# lds (Transcription termination factor 2) in Drosophila melanogaster

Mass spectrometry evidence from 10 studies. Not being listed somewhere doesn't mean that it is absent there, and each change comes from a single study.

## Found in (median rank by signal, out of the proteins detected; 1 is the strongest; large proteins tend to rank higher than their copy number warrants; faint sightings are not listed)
- preblastoderm embryo extract	no. 420 of 2500 (1 study)
- S2R+ cells	no. 1100 of 4200 (1 study)
- embryo	no. 710 of 1600 (1 study)
- prepupa	no. 2300 of 6900 (1 study)
- testis	no. 2900 of 5700 (1 study)

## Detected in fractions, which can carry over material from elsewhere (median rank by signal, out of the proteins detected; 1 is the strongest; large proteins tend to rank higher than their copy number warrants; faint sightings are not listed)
- L2-4 cells, final pellet	no. 310 of 3300 (1 study)
- S2 cells, lipid droplets	no. 540 of 4100 (1 study)
- embryo, nucleus	no. 1000 of 3600 (1 study)

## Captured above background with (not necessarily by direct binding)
- double-stranded ISD vs single-stranded ISD DNA [nucleic acid affinity pull-downs from lysates of Drosophila melanogaster S2 cells]: 63x (n=3)
- hangover-GFP anti-GFP IP vs untagged control anti-GFP IP [nuclear extracts of Drosophila S2 cells]: 4x (n=3)